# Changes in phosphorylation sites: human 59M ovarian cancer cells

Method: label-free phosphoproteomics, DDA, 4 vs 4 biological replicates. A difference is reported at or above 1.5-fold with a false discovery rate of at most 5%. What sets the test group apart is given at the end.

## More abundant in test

| Symbol | Residue | Accession | Fold change |
| --- | --- | --- | --- |
| RAB8B | S180 | Q92930 | 66x |
| CTNND1 | T916 | O60716 | 31x |
| PACS1 | S531 | Q6VY07 | 18x |
| KTN1 | S77 | Q86UP2 | 16x |
| DNM1 | T776 | Q05193 | 11x |
| AHNAK2 | T296 | Q8IVF2 | 8.4x |
| NUP153 | S225 | P49790 | 6.1x |
| RSRC2 | S216 and/or S218 and/or T220 | Q7L4I2 | 5.7x |
| SRRM2 | S763 | Q9UQ35 | 4.9x |
| IBTK | S1004 | Q9P2D0 | 4.8x |
| TMF1 | S344 | P82094 | 3.9x |
| RAI14 | S335 | Q9P0K7 | 3.7x |
| ELL | S319 | P55199 | 3.3x |
| TRIM56 | S475 | Q9BRZ2 | 3.3x |
| TOPBP1 | S888 | Q92547 | 3.2x |
| CHEK1 | S317 | O14757 | 3.1x |
| HMGA1 | S44 | P17096 | 3x |
| SMC1A | S360 | Q14683 | 2.9x |
| TSEN34 | S136 | Q9BSV6 | 2.9x |
| TRIM56 | S469 | Q9BRZ2 | 2.8x |
| TTC7B | S630 | Q86TV6 | 2.8x |
| HMGN1 | S21 and/or S25 | P05114 | 2.7x |
| MAGED2 | S265 | Q9UNF1 | 2.7x |
| TMCC1 | S382 | O94876 | 2.5x |
| DDX47 | S14 | Q9H0S4 | 2.5x |
| MAP1A | S1146 | P78559 | 2.4x |
| AASDHPPT | S258 | Q9NRN7 | 2.3x |
| RAD51AP1 | S120 | Q96B01 | 2.3x |
| KIF13B | S1391 | Q9NQT8 | 2.2x |
| SETX | S947 | Q7Z333 | 2.2x |
| MAP1B | S614 | P46821 | 2.2x |
| TPD52L1 | S149 | Q16890 | 2.2x |
| NASP | S421 | P49321 | 2.1x |
| EPRS1 | S885 | P07814 | 2.1x |
| SP100 | S231 | P23497 | 2x |
| OXSR1 | S427 | O95747 | 1.9x |
| NOP56 | S519 | O00567 | 1.7x |

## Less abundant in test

| Symbol | Residue | Accession | Fold change |
| --- | --- | --- | --- |
| LIMA1 | S490 | Q9UHB6 | 68x |
| SLC39A7 | S275 and/or S276 | Q92504 | 58x |
| PBDC1 | S181 | Q9BVG4 | 44x |
| MECP2 | S360 | P51608 | 15x |
| NOLC1 | S563 | Q14978 | 14x |
| MAGI3 | S1255 and/or S1257 | Q5TCQ9 | 14x |
| AKAP12 | S698 | Q02952 | 14x |
| EPN2 | S182 | O95208 | 13x |
| ANKRD54 | S63 | Q6NXT1 | 8.9x |
| SRRM1 | S707 | Q8IYB3 | 8.5x |
| SRRM1 | S705 | Q8IYB3 | 8.4x |
| PAM | S946 | P19021 | 6.5x |
| SRRM2 | S2032 and/or T2034 | Q9UQ35 | 6.4x |
| RRP1B | S732 | Q14684 | 6.2x |
| MAPRE2 | S223 | Q15555 | 5.6x |
| TRIM2 | S440 | Q9C040 | 5.5x |
| WDR43 | S590 | Q15061 | 4.6x |
| CTNND1 | S920 | O60716 | 4.2x |
| RACGAP1 | S591 | Q9H0H5 | 4.2x |
| ZC3H13 | S209 | Q5T200 | 4.2x |
| ZC3H13 | S207 | Q5T200 | 4.1x |
| KRT8 | S15 | P05787 | 3.8x |
| WDR44 | S3 | Q5JSH3 | 3.8x |
| RBM12 | S422 and/or S424 | Q9NTZ6 | 3.3x |
| DENND4A | S1587 | Q7Z401 | 3.1x |
| APPL1 | S401 | Q9UKG1 | 3.1x |
| CCDC6 | S359 | Q16204 | 3.1x |
| SPAG9 | S730 | O60271 | 2.9x |
| H3C1 | S29 | P68431 | 2.7x |
| DDX24 | S82 | Q9GZR7 | 2.4x |
| SRSF9 | S216 | Q13242 | 2.3x |
| SRRM2 | S456 | Q9UQ35 | 2.2x |
| CHAMP1 | S217 | Q96JM3 | 2.2x |
| SMARCC2 | S286 | Q8TAQ2 | 2x |
| ABLIM1 | S452 | O14639 | 1.9x |
| SMARCC2 | S283 | Q8TAQ2 | 1.9x |
| YBX3 | S79 | P16989 | 1.9x |
| RASAL2 | S16 | Q9UJF2 | 1.8x |
| TRIO | S2429 | O75962 | 1.7x |

What differed: carboplatin vs untreated, control siRNA. 59M ovarian cancer cells carrying a non-targeting control siRNA were treated with carboplatin or left untreated, and their phosphorylation sites were compared. Carboplatin forms crosslinks in DNA that stall replication and switch on the ATR–CHK1 checkpoint kinase cascade.

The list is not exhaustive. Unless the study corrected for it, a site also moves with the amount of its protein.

Checkpoint and repair sites rise with carboplatin, among them CHEK1 S317 (a classic ATR target), TOPBP1 S888, SMC1A S360 and RAD51AP1 S120. Cells with PP4C knocked down but no drug show part of the same shift, which fits PP4's role in dephosphorylating DNA-damage signalling proteins.